## Mitochondrial ATP synthase (LOC543158), Triticum aestivum

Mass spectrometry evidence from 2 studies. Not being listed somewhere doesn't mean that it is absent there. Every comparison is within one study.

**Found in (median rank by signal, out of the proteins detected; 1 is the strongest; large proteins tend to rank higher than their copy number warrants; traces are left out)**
- leaf  no. 1000 of 4100 (1 study)
- root  no. 2000 of 6100 (1 study)

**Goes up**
- drought (20% PEG-6000, 8 days) vs control [leaves of hydroponically grown wheat seedlings (cultivar Leningradskaya 6)]: 1.4x (n=3)